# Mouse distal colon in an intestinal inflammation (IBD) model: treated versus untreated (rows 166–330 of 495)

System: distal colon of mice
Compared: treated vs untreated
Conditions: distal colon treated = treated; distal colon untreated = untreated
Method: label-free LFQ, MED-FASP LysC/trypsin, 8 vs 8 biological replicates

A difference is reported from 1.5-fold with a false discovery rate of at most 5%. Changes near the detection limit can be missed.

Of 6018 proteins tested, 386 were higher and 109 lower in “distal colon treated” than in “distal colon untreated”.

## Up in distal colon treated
gene	name	fold change	consistent replicates	q
Arhgap45	Rho GTPase-activating protein 45	3×	8/8	0.001
Mpeg1	Macrophage-expressed gene 1 protein	3×	8/8	0.009
Lgals3bp	Galectin-3-binding protein	3×	8/8	3e-05
Dmbt1	Scavenger receptor cysteine-rich domain-containing protein DMBT1	2.9×	8/8	0.0002
Lypd8l	EP1	2.9×	5/6	0.04
Thbs1	Thrombospondin-1	2.9×	7/8	0.02
Fn1	Fibronectin	2.9×	8/8	9e-05
Gbp2	Guanylate-binding protein 2	2.9×	8/8	0.008
Upp1	Uridine phosphorylase 1	2.9×	7/8	0.02
Arhgdib	Rho GDP-dissociation inhibitor 2	2.9×	8/8	0.001
Aif1	Allograft inflammatory factor 1	2.9×	8/8	0.001
Lgmn	Legumain	2.8×	8/8	1e-05
Rnaset2b/Rnaset2a	Ribonuclease T2-B	2.8×	8/8	5e-07
Cnrip1	CB1 cannabinoid receptor-interacting protein 1	2.8×	5/5	0.002
Tap2	Antigen peptide transporter 2	2.8×	8/8	0.002
Hrg	Histidine-rich glycoprotein	2.8×	8/8	0.001
Ptprc	Receptor-type tyrosine-protein phosphatase C	2.8×	8/8	9e-05
Clu	Clusterin	2.8×	8/8	0.002
Tapbp	Tapasin	2.8×	8/8	0.002
Msr1	Macrophage scavenger receptor types I and II	2.7×	6/8	0.03
Kng1	Kininogen-1	2.7×	8/8	0.005
Cd180	CD180 antigen	2.7×	8/8	0.001
Clec10a	C-type lectin domain family 10 member A	2.7×	8/8	0.01
Hpgds	Hematopoietic prostaglandin D synthase	2.7×	5/5	0.01
Apoh	Beta-2-glycoprotein 1	2.7×	8/8	0.0002
F13a1	Coagulation factor XIII A chain	2.7×	8/8	0.0002
Icam1	Intercellular adhesion molecule 1	2.6×	8/8	0.002
Plscr1	Phospholipid scramblase 1	2.6×	8/8	0.007
Itgal	Integrin alpha-L	2.6×	8/8	0.006
Ifit1	Antiviral innate immune response effector IFIT1	2.6×	7/7	0.03
Pzp	Pregnancy zone protein	2.6×	8/8	0.002
Ifit1bl2	Interferon induced protein with tetratricopeptide repeats 1B like 2	2.6×	7/8	0.03
Rnase4	Ribonuclease 4	2.6×	8/8	0.001
Hsd11b1	11-beta-hydroxysteroid dehydrogenase 1	2.6×	8/8	0.0002
Stat2	Signal transducer and activator of transcription 2	2.6×	8/8	0.0006
Ncf2	Neutrophil cytosol factor 2	2.5×	8/8	0.002
H2-T23	H-2 class I histocompatibility antigen, D-37 alpha chain	2.5×	7/8	0.03
Sirpa	Tyrosine-protein phosphatase non-receptor type substrate 1	2.5×	7/8	0.004
Serpinf2	Alpha-2-antiplasmin	2.5×	8/8	0.004
Duox2	NAD(P)H oxidase (H2O2-forming)	2.5×	7/8	0.006
Ahsg	Alpha-2-HS-glycoprotein	2.5×	7/8	0.01
Lsp1	Lymphocyte-specific protein 1	2.5×	8/8	0.001
Itih2	Inter-alpha-trypsin inhibitor heavy chain H2	2.5×	8/8	0.009
Cpn2	Carboxypeptidase N subunit 2	2.5×	8/8	0.01
Rab8b	Ras-related protein Rab-8B	2.5×	8/8	0.0008
Cd48	CD48 antigen	2.5×	5/5	0.0002
Cp	Ceruloplasmin	2.4×	8/8	0.003
Col1a1	Collagen alpha-1(I) chain	2.4×	8/8	0.03
Gda	Guanine deaminase	2.4×	8/8	0.0006
Myo1g	Unconventional myosin-Ig	2.4×	8/8	0.002
Bst2	Bone marrow stromal antigen 2	2.4×	7/8	0.007
Plekho2	Pleckstrin homology domain-containing family O member 2	2.4×	8/8	0.0002
Cd74	H-2 class II histocompatibility antigen gamma chain	2.4×	8/8	0.007
Gbp3	Guanylate-binding protein 3	2.4×	7/8	0.04
Ctsb	Cathepsin B	2.4×	8/8	2e-06
Gpc1	Glypican-1	2.4×	8/8	0.004
Nckap1l	Nck-associated protein 1-like	2.4×	6/6	0.002
Tap1	Antigen peptide transporter 1	2.4×	8/8	0.01
Tinagl1	Tubulointerstitial nephritis antigen-like	2.4×	8/8	0.0006
Cfi	Complement factor I	2.4×	8/8	0.002
H2-DMa	H2-M alpha	2.4×	7/8	0.04
Serping1	Plasma protease C1 inhibitor	2.4×	8/8	0.002
Apoc1	Apolipoprotein C-I	2.3×	8/8	0.005
Hspg2	Basement membrane-specific heparan sulfate proteoglycan core protein	2.3×	8/8	0.0006
Cyth4	Cytohesin-4	2.3×	8/8	0.02
Skap2	Src kinase-associated phosphoprotein 2	2.3×	7/7	0.002
Npl	N-acetylneuraminate lyase	2.3×	8/8	0.0009
Cfb	Complement factor B	2.3×	8/8	0.0008
Vav1	Proto-oncogene vav	2.3×	8/8	0.0002
Hcls1	Hematopoietic lineage cell-specific protein	2.3×	7/8	0.008
Was	Actin nucleation-promoting factor WAS	2.3×	8/8	0.004
Itprip	Inositol 1,4,5-trisphosphate receptor-interacting protein	2.3×	2/2	0.05
Aspa	Aspartoacylase	2.2×	4/4	0.05
C1qc	Complement C1q subcomponent subunit C	2.2×	7/7	0.006
Ctsc	Dipeptidyl peptidase 1	2.2×	8/8	8e-06
Psmb8	Proteasome subunit beta type-8	2.2×	8/8	0.003
H2-D1	H-2 class I histocompatibility antigen, D-B alpha chain	2.2×	8/8	0.008
Parp14	Protein mono-ADP-ribosyltransferase PARP14	2.2×	8/8	0.008
Ifi211	Interferon-activable protein 211	2.2×	8/8	0.002
Itgax	Integrin alpha-X	2.2×	8/8	0.003
Tgm2	Protein-glutamine gamma-glutamyltransferase 2	2.2×	8/8	0.0007
Fkbp10	Peptidyl-prolyl cis-trans isomerase FKBP10	2.2×	8/8	0.002
Lgals9	Galectin-9	2.2×	7/8	0.008
Gc	Vitamin D-binding protein	2.2×	8/8	0.01
Coro1a	Coronin-1A	2.2×	8/8	0.0006
Mrc2	C-type mannose receptor 2	2.2×	8/8	0.001
Xdh	Xanthine dehydrogenase/oxidase	2.1×	8/8	0.002
S100a4	Protein S100-A4	2.1×	8/8	0.002
H2-Aa	H-2 class II histocompatibility antigen, A-B alpha chain	2.1×	8/8	0.005
Sp100	Nuclear autoantigen Sp-100	2.1×	8/8	0.004
Ptpn1	Tyrosine-protein phosphatase non-receptor type 1	2.1×	8/8	0.0002
Il16	Pro-interleukin-16	2.1×	8/8	0.006
Sppl2a	Signal peptide peptidase-like 2A	2.1×	8/8	0.0003
Mlkl	Mixed lineage kinase domain-like protein	2.1×	8/8	0.003
Tnc	Tenascin	2.1×	8/8	0.003
Pld4	5'-3' exonuclease PLD4	2.1×	8/8	0.002
H2-Eb1	H-2 class II histocompatibility antigen, E-B beta chain	2.1×	8/8	0.01
H2-K1	H-2 class I histocompatibility antigen, K-B alpha chain	2.1×	8/8	0.005
Dram2	DNA damage-regulated autophagy modulator protein 2	2.1×	5/5	0.04
Gna14	Guanine nucleotide-binding protein subunit alpha-14	2.1×	8/8	0.002
Rpl22	Large ribosomal subunit protein eL22	2.1×	8/8	0.0008
Rftn1	Raftlin	2.1×	8/8	0.007
Psap	Prosaposin	2.1×	8/8	0.0002
Col18a1	Collagen alpha-1(XVIII) chain	2×	8/8	0.003
Lpxn	Leupaxin	2×	8/8	0.003
Oasl2	2'-5'-oligoadenylate synthase-like protein 2	2×	5/5	0.02
Plac8	Placenta-specific gene 8 protein	2×	8/8	0.001
Vwa1	von Willebrand factor A domain-containing protein 1	2×	8/8	0.002
Lpcat4	Lysophospholipid acyltransferase LPCAT4	2×	8/8	0.008
Parp9	Protein mono-ADP-ribosyltransferase PARP9	2×	8/8	0.001
Hspb8	Heat shock protein beta-8	2×	3/3	0.003
Aff1	AF4/FMR2 family member 1	2×	5/5	0.04
Siglec1	Sialoadhesin	2×	8/8	0.006
Stom	Stomatin	2×	7/8	0.02
Npc2	NPC intracellular cholesterol transporter 2	2×	8/8	0.01
Lama2	Laminin subunit alpha-2	2×	8/8	0.003
Mfge8	Lactadherin	2×	8/8	0.003
Col6a3	Collagen alpha-3(VI) chain	2×	7/8	0.03
Rasa3	Ras GTPase-activating protein 3	2×	8/8	1e-05
Loxl1	Lysyl oxidase homolog 1	2×	8/8	0.03
B2m	Beta-2-microglobulin	2×	8/8	0.02
Dab2	Disabled homolog 2	2×	7/8	0.004
Nt5c1a	Cytosolic 5'-nucleotidase 1A	1.9×	8/8	0.02
Lcp1	Plastin-2	1.9×	8/8	0.003
Fermt3	Fermitin family homolog 3	1.9×	8/8	0.0006
Col6a4	Collagen alpha-4(VI) chain	1.9×	8/8	0.001
Lama5	Laminin subunit alpha-5	1.9×	8/8	0.002
Dctn6	Dynactin subunit 6	1.9×	8/8	0.05
Agrn	Agrin	1.9×	8/8	5e-05
Camk2g	Calcium/calmodulin-dependent protein kinase type II subunit gamma	1.9×	7/7	0.001
Slfn5	Schlafen family member 5	1.9×	8/8	0.01
Psmb9	Proteasome subunit beta type-9	1.9×	7/8	0.01
Ifi30	Gamma-interferon-inducible lysosomal thiol reductase	1.9×	7/8	0.04

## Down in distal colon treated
gene	protein name	fold change	consistent replicates	q
Pter	N-acetyltaurine hydrolase	1.6×	8/8	0.001
Klk1	Kallikrein-1	1.6×	7/8	0.01
Slc12a2	Solute carrier family 12 member 2	1.6×	8/8	0.008
Rpl3l	Large ribosomal subunit protein uL3-like	1.6×	7/7	0.009
Jchain	Immunoglobulin J chain	1.6×	6/6	0.01
Timm8a1	Mitochondrial import inner membrane translocase subunit Tim8 A	1.6×	8/8	0.03
Ndufb1	NADH dehydrogenase [ubiquinone] 1 beta subcomplex subunit 1	1.6×	8/8	0.004
Ccdc43	Coiled-coil domain-containing protein 43	1.6×	7/8	0.04
Msh2	DNA mismatch repair protein Msh2	1.6×	8/8	0.003
Slc44a3	Choline transporter-like protein 3	1.6×	8/8	0.008
Aldh1b1	Aldehyde dehydrogenase X, mitochondrial	1.6×	8/8	0.005
Inpp5j	Phosphatidylinositol 4,5-bisphosphate 5-phosphatase A	1.6×	8/8	0.005
Slc25a15	Mitochondrial ornithine transporter 1	1.6×	8/8	0.007
Papss1	Bifunctional 3'-phosphoadenosine 5'-phosphosulfate synthase 1	1.6×	8/8	0.001
Glod5	Glyoxalase domain-containing protein 5	1.5×	8/8	0.05
Taf15	TAF15 RNA polymerase II, TATA box binding protein (TBP)-associated factor	1.5×	8/8	0.002
Mettl27	Methyltransferase like 27	1.5×	4/4	0.05
Sowahc	Ankyrin repeat domain-containing protein SOWAHC	1.5×	7/7	0.02
Ndufaf5	Arginine-hydroxylase NDUFAF5, mitochondrial	1.5×	8/8	0.03
Cyp39a1	24-hydroxycholesterol 7-alpha-hydroxylase	1.5×	7/8	0.01
Cox6a1	Cytochrome c oxidase subunit 6A1, mitochondrial	1.5×	8/8	0.02
Selenbp1/Selenbp2	Methanethiol oxidase	1.5×	8/8	0.02
Sco2	Protein SCO2 homolog, mitochondrial	1.5×	8/8	0.001
Cth	Cystathionine gamma-lyase	1.5×	8/8	0.003
Aadac	Arylacetamide deacetylase	1.5×	8/8	0.003
Ces1e	Carboxylesterase 1E	1.5×	6/6	0.01
Ern2	Serine/threonine-protein kinase/endoribonuclease IRE2	1.5×	7/8	0.007
Appl2	DCC-interacting protein 13-beta	1.5×	8/8	0.002
Isoc2b	Isochorismatase domain-containing protein 2B	1.5×	7/7	0.01
Crip1	Cysteine-rich protein 1	1.5×	8/8	0.02
Hmgb3	High mobility group protein B3	1.5×	8/8	0.003
Kyat1	Kynurenine--oxoglutarate transaminase 1	1.5×	7/8	0.04